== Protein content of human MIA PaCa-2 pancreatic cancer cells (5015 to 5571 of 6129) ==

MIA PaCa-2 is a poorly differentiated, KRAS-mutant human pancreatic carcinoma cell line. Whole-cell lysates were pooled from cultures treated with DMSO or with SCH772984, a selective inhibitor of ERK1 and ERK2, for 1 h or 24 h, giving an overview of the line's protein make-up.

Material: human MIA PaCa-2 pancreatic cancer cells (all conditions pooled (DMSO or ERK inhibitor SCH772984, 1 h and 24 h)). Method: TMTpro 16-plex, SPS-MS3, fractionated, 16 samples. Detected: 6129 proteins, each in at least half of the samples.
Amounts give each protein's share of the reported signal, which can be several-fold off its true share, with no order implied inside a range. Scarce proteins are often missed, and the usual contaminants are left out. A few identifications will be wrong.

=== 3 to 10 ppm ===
- ATP-binding cassette sub-family C member 5 (ABCC5)
- ATP-binding cassette sub-family D member 1 (ABCD1)
- Protein ABHD15 (ABHD15)
- 1-acylglycerol-3-phosphate O-acyltransferase ABHD5 (ABHD5)
- Monoacylglycerol lipase ABHD6 (ABHD6)
- Tyrosine-protein kinase ABL2 (ABL2)
- BRCA1-A complex subunit Abraxas 1 (ABRAXAS1)
- Adrenocortical dysplasia protein homolog (ACD)
- Angiotensin-converting enzyme (ACE)
- Peroxisomal acyl-coenzyme A oxidase 3 (ACOX3)
- Disintegrin and metalloproteinase domain-containing protein 15 (ADAM15)
- Zinc finger protein AEBP2 (AEBP2)
- AFG1-like ATPase (AFG1L)
- N(4)-(beta-N-acetylglucosaminyl)-L-asparaginase (AGA)
- Adenosylhomocysteinase 3 (AHCYL2)
- Transcription factor Gibbin (AHDC1)
- Adenylate kinase isoenzyme 5 (AK5)
- GDP-Man:Man(3)GlcNAc(2)-PP-Dol alpha-1,2-mannosyltransferase (ALG11)
- Dolichyl pyrophosphate Man9GlcNAc2 alpha-1,3-glucosyltransferase (ALG6)
- Alpha-1,2-mannosyltransferase ALG9 (ALG9)
- Nucleic acid dioxygenase ALKBH1 (ALKBH1)
- Alpha-ketoglutarate-dependent dioxygenase alkB homolog 3 (ALKBH3)
- Probable RNA/DNA demethylase ALKBH6 (ALKBH6)
- Activating molecule in BECN1-regulated autophagy protein 1 (AMBRA1)
- E3 ubiquitin-protein ligase AMFR (AMFR)
- Ankyrin repeat domain-containing protein 16 (ANKRD16)
- Ankyrin repeat domain-containing protein 54 (ANKRD54)
- AP-4 complex subunit beta-1 (AP4B1)
- AP-5 complex subunit sigma-1 (AP5S1)
- Amyloid beta precursor protein binding family B member 2 (APBB2)
- DNA dC->dU-editing enzyme APOBEC-3F (APOBEC3F)
- ADP-ribosylation factor-like protein 6-interacting protein 6 (ARL6IP6)
- Aryl hydrocarbon receptor nuclear translocator (ARNT)
- Protein ARV1 (ARV1)
- Ankyrin repeat and SOCS box protein 3 (ASB3)
- Cyclic AMP-dependent transcription factor ATF-1 (ATF1)
- Cyclic AMP-dependent transcription factor ATF-6 alpha (ATF6)
- Autophagy-related protein 13 (ATG13)
- Phospholipid-transporting ATPase IG (ATP11C)
- Probable phospholipid-transporting ATPase IIB (ATP9B)
- Ataxin-3 (ATXN3)
- Ataxin-7-like protein 3 (ATXN7L3)
- Cell death regulator Aven (AVEN)
- Beta-1,3-galactosyltransferase 6 (B3GALT6)
- Beta-1,4-glucuronyltransferase 1 (B4GAT1)
- Bcl2-associated agonist of cell death (BAD)
- Protein BANP (BANP)
- HMG box transcription factor BBX (BBX)
- B-cell CLL/lymphoma 9 protein (BCL9)
- BCL-6 corepressor-like protein 1 (BCORL1)
- Biogenesis of lysosome-related organelles complex 1 subunit 2 (BLOC1S2)
- Biogenesis of lysosome-related organelles complex 1 subunit 3 (BLOC1S3)
- Bridge-like lipid transfer protein family member 1 (BLTP1)
- Basic helix-loop-helix ARNT-like protein 1 (BMAL1)
- Bone morphogenetic protein receptor type-1A (BMPR1A)
- Serine/threonine-protein kinase B-raf (BRAF)
- Breast cancer type 1 susceptibility protein (BRCA1)
- Bromodomain-containing protein 9 (BRD9)
- Peregrin (BRPF1)
- Bromodomain and WD repeat-containing protein 1 (BRWD1)
- BTB/POZ domain-containing protein 1 (BTBD1)
- Biotinidase (BTD)
- BUD13 homolog (BUD13)
- UPF0729 protein C18orf32 (C18orf32)
- C1GALT1-specific chaperone 1 (C1GALT1C1)
- Uncharacterized protein C1orf198 (C1orf198)
- UPF0461 protein C5orf24 (C5orf24)
- Uncharacterized protein C9orf40 (C9orf40)
- Calcineurin-binding protein cabin-1 (CABIN1)
- Calcium/calmodulin-dependent protein kinase type 1D (CAMK1D)
- Calpain-15 (CAPN15)
- Caspase-1 (CASP1)
- Caspase-10 (CASP10)
- Caspase-9 (CASP9)
- Zinc finger protein castor homolog 1 (CASZ1)
- 3-oxoacyl-[acyl-carrier-protein] reductase (CBR4)
- E3 SUMO-protein ligase CBX4 (CBX4)
- Coiled-coil domain-containing protein 190 (CCDC190)
- Coiled-coil domain-containing protein 28A (CCDC28A)
- Coiled-coil domain-containing protein 85B (CCDC85B)
- Centriolar coiled-coil protein of 110 kDa (CCP110)
- Codanin-1 (CDAN1)
- Anaphase-promoting complex subunit CDC26 (CDC26)
- Cdc42 effector protein 4 (CDC42EP4)
- Cell division cycle-associated 7-like protein (CDCA7L)
- Cadherin-5 (CDH5)
- Cyclin-dependent kinase inhibitor 1B (CDKN1B)
- Cyclin-dependent kinase inhibitor 3 (CDKN3)
- Cerebellar degeneration-related protein 2 (CDR2)
- Centromere protein C (CENPC)
- Centromere protein H (CENPH)
- Centromere protein I (CENPI)
- Centromere protein U (CENPU)
- Centrosomal protein of 152 kDa (CEP152)
- Centrosomal protein of 164 kDa (CEP164)
- Centrosomal protein of 41 kDa (CEP41)
- Centrosomal protein of 76 kDa (CEP76)
- Choline/ethanolaminephosphotransferase 1 (CEPT1)
- Ceramide synthase 1 (CERS1)
- Cilia- and flagella-associated protein 54 (CFAP54)
- Small ribosomal subunit protein mS37 (CHCHD1)
- Choline kinase alpha (CHKA)
- Charged multivesicular body protein 6 (CHMP6)
- Inhibitor of nuclear factor kappa-B kinase subunit alpha (CHUK)
- Protein capicua homolog (CIC)
- Corepressor interacting with RBPJ 1 (CIR1)
- Calmegin (CLGN)
- Dual specificity protein kinase CLK4 (CLK4)
- Battenin (CLN3)
- Ceroid-lipofuscinosis neuronal protein 6 (CLN6)
- Calsyntenin-1 (CLSTN1)
- Cx9C motif-containing protein 4 (CMC4)
- CKLF-like MARVEL transmembrane domain-containing protein 3 (CMTM3)
- CCR4-NOT transcription complex subunit 6-like (CNOT6L)
- CCR4-NOT transcription complex subunit 8 (CNOT8)
- Protein canopy homolog 4 (CNPY4)
- Contactin-associated protein 1 (CNTNAP1)
- E3 ubiquitin-protein ligase COP1 (COP1)
- Cytochrome c oxidase assembly protein COX14 (COX14)
- Copine-8 (CPNE8)
- Ceramide-1-phosphate transfer protein (CPTP)
- EF-hand calcium-binding domain-containing protein 4B (CRACR2A)
- Cysteine-rich PDZ-binding protein (CRIPT)
- Cytokine receptor-like factor 1 (CRLF1)
- CTD nuclear envelope phosphatase 1 (CTDNEP1)
- Cytoplasmic tRNA 2-thiolation protein 1 (CTU1)
- Cullin-9 (CUL9)
- D-2-hydroxyglutarate dehydrogenase, mitochondrial (D2HGDH)
- Death-associated protein kinase 3 (DAPK3)
- DAZ-associated protein 2 (DAZAP2)
- DDB1- and CUL4-associated factor 15 (DCAF15)
- DDB1- and CUL4-associated factor 16 (DCAF16)
- Discoidin domain-containing receptor 2 (DDR2)
- Probable ATP-dependent RNA helicase DDX59 (DDX59)
- DENN domain-containing protein 1A (DENND1A)
- Derlin-2 (DERL2)
- Deubiquitinase DESI2 (DESI2)
- Microprocessor complex subunit DGCR8 (DGCR8)
- Diacylglycerol kinase epsilon (DGKE)
- DIS3-like exonuclease 1 (DIS3L)
- Dystrophin (DMD)
- DnaJ homolog subfamily A member 4 (DNAJA4)
- DnaJ homolog subfamily B member 4 (DNAJB4)
- DnaJ homolog subfamily C member 30, mitochondrial (DNAJC30)
- Deoxyribonuclease-2-alpha (DNASE2)
- Delta and Notch-like epidermal growth factor-related receptor (DNER)
- DNL-type zinc finger protein (DNLZ)
- DNA (cytosine-5)-methyltransferase 3A (DNMT3A)
- Dedicator of cytokinesis protein 2 (DOCK2)
- Dedicator of cytokinesis protein 4 (DOCK4)
- Dolichyldiphosphatase 1 (DOLPP1)
- Protein downstream neighbor of Son (DONSON)
- Histone-lysine N-methyltransferase, H3 lysine-79 specific (DOT1L)
- UDP-N-acetylglucosamine--dolichyl-phosphate N-acetylglucosaminephosphotransferase (DPAGT1)
- Diphthamide biosynthesis protein 3 (DPH3)
- Dolichol-phosphate mannosyltransferase subunit 3 (DPM3)
- Dipeptidyl peptidase 8 (DPP8)
- D-aminoacyl-tRNA deacylase 2 (DTD2)
- Denticleless protein homolog (DTL)
- Dystrobrevin beta (DTNB)
- tRNA-uridine aminocarboxypropyltransferase 2 (DTWD2)
- Dymeclin (DYM)
- Dual specificity tyrosine-phosphorylation-regulated kinase 1A (DYRK1A)
- Dual specificity tyrosine-phosphorylation-regulated kinase 1B (DYRK1B)
- Protein EFR3 homolog A (EFR3A)
- Endosome-associated-trafficking regulator 1 (ENTR1)
- Band 4.1-like protein 5 (EPB41L5)
- Enhancer of polycomb homolog 1 (EPC1)
- Ephrin type-B receptor 4 (EPHB4)
- DNA excision repair protein ERCC-5 (ERCC5)
- N-acetyltransferase ESCO1 (ESCO1)
- Protein C-ets-1 (ETS1)
- EVI5-like protein (EVI5L)
- Protein phosphatase EYA3 (EYA3)
- Fanconi anemia core complex-associated protein 100 (FAAP100)
- Acyl-CoA (8-3)-desaturase (FADS1)
- Protein FAM133B (FAM133B/FAM133A)
- Protein FAM204A (FAM204A)
- Protein FAM76A (FAM76A)
- Protein FAM76B (FAM76B)
- Fanconi anemia group A protein (FANCA)
- Protocadherin Fat 4 (FAT4)
- F-box DNA helicase 1 (FBH1)
- F-box/LRR-repeat protein 12 (FBXL12)
- F-box/LRR-repeat protein 17 (FBXL17)
- F-box/LRR-repeat protein 19 (FBXL19)
- F-box only protein 21 (FBXO21)
- F-box only protein 28 (FBXO28)
- F-box only protein 42 (FBXO42)
- F-box only protein 5 (FBXO5)
- F-box only protein 9 (FBXO9)
- Tyrosine-protein kinase Fer (FER)
- FGGY carbohydrate kinase domain-containing protein (FGGY)
- FK506-binding protein-like (FKBPL)
- Folliculin (FLCN)
- FLYWCH-type zinc finger-containing protein 1 (FLYWCH1)
- Forkhead box protein J3 (FOXJ3)
- Tissue alpha-L-fucosidase (FUCA1)
- Fizzy-related protein homolog (FZR1)
- Glucose-6-phosphatase 3 (G6PC3)
- Glycerophosphodiester phosphodiesterase 1 (GDE1)
- FAD-linked sulfhydryl oxidase ALR (GFER)
- GH3 domain-containing protein (GHDC)
- Glucose-induced degradation protein 4 homolog (GID4)
- Beta-galactosidase-1-like protein 2 (GLB1L2)
- Glutaredoxin-2, mitochondrial (GLRX2)
- Ganglioside GM2 activator (GM2A)
- Guanine nucleotide-binding protein G(I)/G(S)/G(O) subunit gamma-7 (GNG7)
- Glycerophosphocholine phosphodiesterase GPCPD1 (GPCPD1)
- GPN-loop GTPase 3 (GPN3)
- GrpE protein homolog 2, mitochondrial (GRPEL2)
- GSK3B-interacting protein (GSKIP)
- Glutathione S-transferase theta-1 (GSTT1)
- Transcription initiation factor IIA subunit 1 (GTF2A1)
- HAUS augmin-like complex subunit 8 (HAUS8)
- Guanosine-3',5'-bis(diphosphate) 3'-pyrophosphohydrolase MESH1 (HDDC3)
- Methyltransferase HEMK2 (HEMK2)
- 3-hydroxy-3-methylglutaryl-coenzyme A reductase (HMGCR)
- 3 beta-hydroxysteroid dehydrogenase type 7 (HSD3B7)
- Putative heat shock protein HSP 90-alpha A4 (HSP90AA4P)
- Hyccin 2 (HYCC2)
- Insulin-like growth factor 1 receptor (IGF1R)
- Interleukin-13 receptor subunit alpha-1 (IL13RA1)
- Protein ILRUN (ILRUN)
- Inositol monophosphatase 2 (IMPA2)
- Inositol polyphosphate-4-phosphatase type I A (INPP4A)
- Inositol polyphosphate 5-phosphatase K (INPP5K)
- Importin-13 (IPO13)
- Interferon regulatory factor 9 (IRF9)
- Integrin beta-1-binding protein 1 (ITGB1BP1)
- E3 ubiquitin-protein ligase Jade-2 (JADE2)
- Protein Jade-3 (JADE3)
- Junctional adhesion molecule C (JAM3)
- Transcription factor Jun (JUN)
- Transcription factor JunD (JUND)
- KAT8 regulatory NSL complex subunit 2 (KANSL2)
- Voltage-gated potassium channel subunit beta-2 (KCNAB2)
- Keratinocyte-associated transmembrane protein 2 (KCT2)
- BTB/POZ domain-containing adapter for CUL3-mediated RhoA degradation protein 3 (KCTD10)
- Lysine-specific histone demethylase 2 (KDM1B)
- Lysine-specific demethylase 4A (KDM4A)
- Putative monooxygenase p33MONOX (KIAA1191)
- Kinesin-like protein KIF13A (KIF13A)
- Kelch-like protein 7 (KLHL7)
- Histone-lysine N-methyltransferase 2D (KMT2D)
- Kynurenine--oxoglutarate transaminase 1 (KYAT1)
- La-related protein 1B (LARP1B)
- La-related protein 6 (LARP6)
- Serine/threonine-protein kinase LATS1 (LATS1)
- LIM domain-binding protein 1 (LDB1)
- Low density lipoprotein receptor adapter protein 1 (LDLRAP1)
- Leukocyte receptor cluster member 1 (LENG1)
- Leukocyte receptor cluster member 9 (LENG9)
- Lipoyl synthase, mitochondrial (LIAS)
- G-protein coupled receptor-associated protein LMBRD2 (LMBRD2)
- Leucine-rich repeat and calponin homology domain-containing protein 4 (LRCH4)
- Latent-transforming growth factor beta-binding protein 1 (LTBP1)
- LYR motif-containing protein 4 (LYRM4)
- Mitotic spindle assembly checkpoint protein MAD2B (MAD2L2)
- Mitochondrial assembly of ribosomal large subunit protein 1 (MALSU1)
- Glycoprotein endo-alpha-1,2-mannosidase (MANEA)
- Mitogen-activated protein kinase kinase kinase 2 (MAP3K2)
- Mitogen-activated protein kinase kinase kinase 21 (MAP3K21)
- Microtubule-associated protein 9 (MAP9)
- Microtubule-associated protein RP/EB family member 3 (MAPRE3)
- MAU2 chromatid cohesion factor homolog (MAU2)
- MAP3K12-binding inhibitory protein 1 (MBIP)
- Myelin basic protein (MBP)
- Membrane-bound transcription factor site-1 protease (MBTPS1)
- Microspherule protein 1 (MCRS1)
- Magnesium-dependent phosphatase 1 (MDP1)
- Mediator of RNA polymerase II transcription subunit 30 (MED30)
- Mediator of RNA polymerase II transcription subunit 31 (MED31)
- Mediator of RNA polymerase II transcription subunit 9 (MED9)
- RNA-binding protein MEX3D (MEX3D)
- Alpha-1,3-mannosyl-glycoprotein 2-beta-N-acetylglucosaminyltransferase (MGAT1)
- Mitoguardin 2 (MIGA2)
- Ubiquitin carboxyl-terminal hydrolase MINDY-1 (MINDY1)
- Protein MIS12 homolog (MIS12)
- E3 ubiquitin-protein ligase makorin-1 (MKRN1)
- Methylmalonic aciduria type A protein, mitochondrial (MMAA)
- Cobalamin trafficking protein CblD (MMADHC)
- MAGUK p55 subfamily member 2 (MPP2)
- Myelin protein zero-like protein 1 (MPZL1)
- MORF4 family-associated protein 1 (MRFAP1)
- rRNA methyltransferase 1, mitochondrial (MRM1)
- rRNA methyltransferase 2, mitochondrial (MRM2)
- Large ribosomal subunit protein uL18m (MRPL18)
- Small ribosomal subunit protein uS11m (MRPS11)
- Small ribosomal subunit protein uS14m (MRPS14)
- Small ribosomal subunit protein uS17m (MRPS17)
- Myocardin-related transcription factor A (MRTFA)
- MSL complex subunit 3 (MSL3)
- Methylsterol monooxygenase 1 (MSMO1)
- Methionine-R-sulfoxide reductase B3 (MSRB3)
- NADH-ubiquinone oxidoreductase chain 1 (MT-ND1)
- Methionyl-tRNA formyltransferase, mitochondrial (MTFMT)
- Methenyltetrahydrofolate synthase domain-containing protein (MTHFSD)
- Translation initiation factor IF-3, mitochondrial (MTIF3)
- Phosphatidylinositol-3,5-bisphosphate 3-phosphatase MTMR3 (MTMR3)
- Protein MTSS 2 (MTSS2)
- Myosin light chain 1/3, skeletal muscle isoform (MYL1/MYL3)
- N-alpha-acetyltransferase 20 (NAA20)
- NAD kinase (NADK)
- N-acylneuraminate-9-phosphatase (NANP)
- Probable N-acetyltransferase 14 (NAT14)
- Neuron navigator 1 (NAV1)
- Neurobeachin-like protein 1 (NBEAL1)
- Protein NCBP2AS2 (NCBP2AS2)
- Nuclear receptor coactivator 4 (NCOA4)
- Nuclear receptor coactivator 6 (NCOA6)
- Nuclear distribution protein nudE-like 1 (NDEL1)
- E3 ubiquitin-protein ligase NEDD4-like (NEDD4L)
- Neuroepithelial cell-transforming gene 1 protein (NET1)
- Nuclear factor of activated T-cells, cytoplasmic 1 (NFATC1)
- Neugrin (NGRN)
- NHL repeat-containing protein 3 (NHLRC3)
- NHS-like protein 1 (NHSL1)
- Nischarin (NISCH)
- NF-kappa-B inhibitor-interacting Ras-like protein 2 (NKIRAS2)
- Nucleolar protein 12 (NOL12)
- Neurogenic locus notch homolog protein 1 (NOTCH1)
- Nuclear receptor-binding factor 2 (NRBF2)
- Nuclear exosome regulator NRDE2 (NRDE2)
- Nuclear receptor-interacting protein 1 (NRIP1)
- Uridine diphosphate glucose pyrophosphatase NUDT14 (NUDT14)
- Uridine diphosphate glucose pyrophosphatase NUDT22 (NUDT22)
- Nucleoside diphosphate-linked moiety X motif 6 (NUDT6)
- FMR1-interacting protein NUFIP1 (NUFIP1)
- Dehydrodolichyl diphosphate synthase complex subunit NUS1 (NUS1)
- Origin recognition complex subunit 1 (ORC1)
- ORM1-like protein 1 (ORMDL1)
- OTU domain-containing protein 5 (OTUD5)
- Oxidoreductase-like domain-containing protein 1 (OXLD1)
- Prolyl 3-hydroxylase 2 (P3H2)
- ATPase PAAT (PAAT)
- Proton-activated chloride channel (PACC1)
- Polyadenylate-binding protein-interacting protein 2 (PAIP2)
- PAN2-PAN3 deadenylation complex catalytic subunit PAN2 (PAN2)
- PAN2-PAN3 deadenylation complex subunit PAN3 (PAN3)
- Poly(A) polymerase gamma (PAPOLG)
- Poly [ADP-ribose] polymerase 2 (PARP2)
- Probable proline--tRNA ligase, mitochondrial (PARS2)
- Polycomb group RING finger protein 2 (PCGF2)
- Polycomb group RING finger protein 3 (PCGF3)
- mRNA (2'-O-methyladenosine-N(6)-)-methyltransferase (PCIF1)
- Programmed cell death protein 2-like (PDCD2L)
- Phosducin-like protein (PDCL)
- [Pyruvate dehydrogenase (acetyl-transferring)] kinase isozyme 3, mitochondrial (PDK3)
- Peflin (PEF1)
- Peroxisomal membrane protein PEX13 (PEX13)
- Protein-glucosylgalactosylhydroxylysine glucosidase (PGGHG)
- Phosphatase and actin regulator 2 (PHACTR2)
- PHD finger protein 12 (PHF12)
- E3 SUMO-protein ligase PIAS1 (PIAS1)
- GPI ethanolamine phosphate transferase 1 (PIGN)
- Phosphatidylinositol 4,5-bisphosphate 3-kinase catalytic subunit alpha isoform (PIK3CA)
- Phosphatidylserine decarboxylase proenzyme, mitochondrial (PISD)
- cAMP-dependent protein kinase inhibitor gamma (PKIG)
- Plakophilin-4 (PKP4)
- PMS1 protein homolog 1 (PMS1)
- Paraneoplastic antigen Ma1 (PNMA1)
- Pogo transposable element with KRAB domain (POGK)
- DNA polymerase epsilon subunit 2 (POLE2)
- DNA-directed RNA polymerase I subunit RPA12 (POLR1H)
- DNA-directed RNA polymerase II subunit GRINL1A (POLR2M)
- DNA-directed RNA polymerase III subunit RPC5 (POLR3E)
- Protein O-mannose kinase (POMK)
- Ribonuclease P protein subunit p29 (POP4)
- POU domain, class 2, transcription factor 1 (POU2F1)
- Peroxisome proliferator-activated receptor gamma (PPARG)
- Pancreatic progenitor cell differentiation and proliferation factor (PPDPF)
- Serine/threonine-protein phosphatase PP1-gamma catalytic subunit (PPP1CC)
- Serine/threonine-protein phosphatase 2B catalytic subunit gamma isoform (PPP3CC)
- Proteoglycan 4 (PRG4)
- 5'-AMP-activated protein kinase subunit gamma-2 (PRKAG2)
- Protein kinase C zeta type (PRKCZ)
- Proline-rich protein 11 (PRR11)
- Proline-rich protein 12 (PRR12)
- Proteasome assembly chaperone 4 (PSMG4)
- Protein tyrosine phosphatase type IVA 2 (PTP4A2)
- Peptidyl-tRNA hydrolase (PTRH1)
- Securin (PTTG1)
- tRNA pseudouridine(38/39) synthase (PUS3)
- Peroxisomal membrane protein 2 (PXMP2)
- Rab11 family-interacting protein 2 (RAB11FIP2)
- Ras-related protein Rab-24 (RAB24)
- Ras-related protein Rab-28 (RAB28)
- DNA repair protein RAD51 homolog 3 (RAD51C)
- RalA-binding protein 1 (RALBP1)
- Ras-related protein Rap-2a (RAP2A)
- DNA endonuclease RBBP8 (RBBP8)
- Putative ribosome-binding factor A, mitochondrial (RBFA)
- RNA-binding protein 4B (RBM4B)
- RNA-binding protein 7 (RBM7)
- Receptor expression-enhancing protein 6 (REEP6)
- Transcription factor RelB (RELB)
- RalBP1-associated Eps domain-containing protein 2 (REPS2)
- Arginine-glutamic acid dipeptide repeats protein (RERE)
- Regulator of G-protein signaling 5 (RGS5)
- RILP-like protein 2 (RILPL2)
- RNA ligase 1 (RLIG1)
- E3 ubiquitin-protein ligase RLIM (RLIM)
- E3 ubiquitin-protein ligase RNF123 (RNF123)
- RING finger protein 17 (RNF17)
- E3 ubiquitin-protein ligase RNF170 (RNF170)
- E3 ubiquitin-protein ligase RNF216 (RNF216)
- Ribonuclease P protein subunit p14 (RPP14)
- Ribosomal protein S6 kinase beta-2 (RPS6KB2)
- Pseudouridylate synthase RPUSD4, mitochondrial (RPUSD4)
- Radical S-adenosyl methionine domain-containing protein 1, mitochondrial (RSAD1)
- Probable ribosome biogenesis protein RLP24 (RSL24D1)
- Regulator of telomere elongation helicase 1 (RTEL1)
- Run domain Beclin-1-interacting and cysteine-rich domain-containing protein (RUBCN)
- Runt-related transcription factor 1 (RUNX1)
- AP-4 complex accessory subunit RUSC1 (RUSC1)
- RWD domain-containing protein 2B (RWDD2B)
- RWD domain-containing protein 4 (RWDD4)
- Spindle assembly abnormal protein 6 homolog (SASS6)
- DNA-binding protein SATB2 (SATB2)
- Stearoyl-CoA desaturase 5 (SCD5)
- Secretogranin-2 (SCG2)
- Secernin-2 (SCRN2)
- Epimerase family protein SDR39U1 (SDR39U1)
- Selenoprotein M (SELENOM)
- Semaphorin-3C (SEMA3C)
- Sentrin-specific protease 1 (SENP1)
- Sentrin-specific protease 5 (SENP5)
- Sentrin-specific protease 6 (SENP6)
- Selenide, water dikinase 2 (SEPHS2)
- Sestrin-2 (SESN2)
- Seizure 6-like protein 2 (SEZ6L2)
- Vesicle transport protein SFT2B (SFT2D2)
- Serine/threonine-protein kinase Sgk1 (SGK1)
- SH3 domain-binding protein 5-like (SH3BP5L)
- SH3 domain-containing protein 19 (SH3D19)
- SH3KBP1-binding protein 1 (SHKBP1)
- Leucine-rich repeat protein SHOC-2 (SHOC2)
- Protein SHQ1 homolog (SHQ1)
- Homeobox protein SIX4 (SIX4)
- Sialin (SLC17A5)
- Sodium-dependent phosphate transporter 2 (SLC20A2)
- Solute carrier family 25 member 33 (SLC25A33)
- Solute carrier family 25 member 44 (SLC25A44)
- Solute carrier family 2, facilitated glucose transporter member 3 (SLC2A3/SLC2A14)
- Zinc transporter ZIP6 (SLC39A6)
- Choline transporter-like protein 1 (SLC44A1)
- Sodium/hydrogen exchanger 6 (SLC9A6)
- Mothers against decapentaplegic homolog 1 (SMAD1)
- Small integral membrane protein 12 (SMIM12)
- Synaptosomal-associated protein 47 (SNAP47)
- Smad nuclear-interacting protein 1 (SNIP1)
- Snurportin-1 (SNUPN)
- Sorting nexin-11 (SNX11)
- Sorting nexin-13 (SNX13)
- Sorting nexin-14 (SNX14)
- Sorting nexin-15 (SNX15)
- Sorting nexin-21 (SNX21)
- Ankyrin repeat domain-containing protein SOWAHB (SOWAHB)
- Protein spire homolog 1 (SPIRE1)
- SPRY domain-containing protein 7 (SPRYD7)
- Sterol regulatory element-binding protein 1 (SREBF1)
- Serum response factor (SRF)
- Single-stranded DNA-binding protein 3 (SSBP3)
- Single-stranded DNA-binding protein 4 (SSBP4)
- Protein phosphatase Slingshot homolog 1 (SSH1)
- Protein phosphatase Slingshot homolog 2 (SSH2)
- StAR-related lipid transfer protein 7, mitochondrial (STARD7)
- SCL-interrupting locus protein (STIL)
- Receptor for retinol uptake STRA6 (STRA6)
- STE20-related kinase adapter protein alpha (STRADA)
- Syntaxin-10 (STX10)
- Syntaxin-2 (STX2)
- Transcription factor SPT20 homolog (SUPT20H)
- STAGA complex 65 subunit gamma (SUPT7L)
- Rho GTPase-activating protein SYDE1 (SYDE1)
- Synaptogyrin-1 (SYNGR1)
- KICSTOR complex protein SZT2 (SZT2)
- Transcriptional adapter 3 (TADA3)
- Transcription initiation factor TFIID subunit 8 (TAF8)
- Transcription factor 12 (TCF12)
- Transcriptional enhancer factor TEF-3 (TEAD4)
- Transcription elongation factor, mitochondrial (TEFM)
- Transcription factor Dp-2 (TFDP2)
- Thiamine-triphosphatase (THTPA)
- Mitochondrial import inner membrane translocase subunit Tim10 B (TIMM10B)
- Thymidine kinase 2, mitochondrial (TK2)
- TLC domain-containing protein 3A (TLCD3A)
- Transmembrane emp24 domain-containing protein 3 (TMED3)
- Transmembrane protein 160 (TMEM160)
- Transmembrane protein 161A (TMEM161A)
- Transmembrane protein 201 (TMEM201)
- Transmembrane protein 222 (TMEM222)
- Membralin (TMEM259)
- Transmembrane protein 41A (TMEM41A)
- Transmembrane protein 41B (TMEM41B)
- DGAT1/2-independent enzyme synthesizing storage lipids (TMEM68)
- Proton-transporting V-type ATPase complex assembly regulator TMEM9 (TMEM9)
- Transmembrane and ubiquitin-like domain-containing protein 1 (TMUB1)
- Mitochondrial import receptor subunit TOM6 homolog (TOMM6)
- Mitochondrial import receptor subunit TOM7 homolog (TOMM7)
- Torsin-2A (TOR2A)
- Trophoblast glycoprotein (TPBG)
- Taperin (TPRN)
- Trafficking protein particle complex subunit 13 (TRAPPC13)
- Trafficking protein particle complex subunit 2B (TRAPPC2B/TRAPPC2)
- Transcriptional-regulating factor 1 (TRERF1)
- Three-prime repair exonuclease 1 (TREX1)
- E3 ubiquitin-protein ligase TRIM65 (TRIM65)
- Short transient receptor potential channel 4-associated protein (TRPC4AP)
- tRNA 2'-phosphotransferase 1 (TRPT1)
- Tetratricopeptide repeat protein 39B (TTC39B)
- Tetratricopeptide repeat protein 39C (TTC39C)
- Tetratricopeptide repeat protein 7B (TTC7B)
- Protein tweety homolog 3 (TTYH3)
- Speckle targeted PIP5K1A-regulated poly(A) polymerase (TUT1)
- Twinkle mtDNA helicase (TWNK)
- Non-receptor tyrosine-protein kinase TYK2 (TYK2)
- Peroxisomal leader peptide-processing protease (TYSND1)
- Ubiquitin-conjugating enzyme E2 A (UBE2A)
- Ubiquitin-conjugating enzyme E2 J2 (UBE2J2)
- Ubinuclein-1 (UBN1)
- Ubiquitin-conjugating enzyme E2 variant 3 (UEVLD)
- Protein unc-119 homolog A (UNC119)
- Ubiquinol-cytochrome c reductase complex assembly factor 6 (UQCC6)
- Ubiquitin carboxyl-terminal hydrolase 30 (USP30)
- Ubiquitin carboxyl-terminal hydrolase 42 (USP42)
- Ubiquitin carboxyl-terminal hydrolase 46 (USP46)
- UDP-glucuronic acid decarboxylase 1 (UXS1)
- Vacuolar ATPase assembly protein VMA12 (VMA12)
- Vacuolar protein sorting-associated protein 72 homolog (VPS72)
- Serine/threonine-protein kinase VRK3 (VRK3)
- WD repeat-containing protein 13 (WDR13)
- WD repeat domain phosphoinositide-interacting protein 4 (WDR45)
- WD repeat-containing protein 7 (WDR7)
- WD repeat-containing protein 87 (WDR87)
- DNA repair protein complementing XP-A cells (XPA)
- Protein YAE1 homolog (YAE1)
- Endoribonuclease YbeY (YBEY)
- Protein YIF1A (YIF1A)
- Threonylcarbamoyl-AMP synthase (YRDC)
- Zinc finger and BTB domain-containing protein 1 (ZBTB1)
- Zinc finger and BTB domain-containing protein 14 (ZBTB14)
- Protein zer-1 homolog (ZER1)
- Zinc finger X-chromosomal protein (ZFX/ZFY)
- Zinc finger protein with KRAB and SCAN domains 1 (ZKSCAN1)
- Zinc finger protein 131 (ZNF131)
- Zinc finger protein 22 (ZNF22)
- Putative uncharacterized protein ZNF252P-AS1 (ZNF252P-AS1)
- Zinc finger protein 316 (ZNF316)
- Zinc finger protein 460 (ZNF460)
- Zinc finger protein 512 (ZNF512)
- Zinc finger protein 837 (ZNF837)
- Zinc finger HIT domain-containing protein 3 (ZNHIT3)
- Zinc finger SWIM domain-containing protein 8 (ZSWIM8)
- Protein zyg-11 homolog B (ZYG11B)
- ZZ-type zinc finger-containing protein 3 (ZZZ3)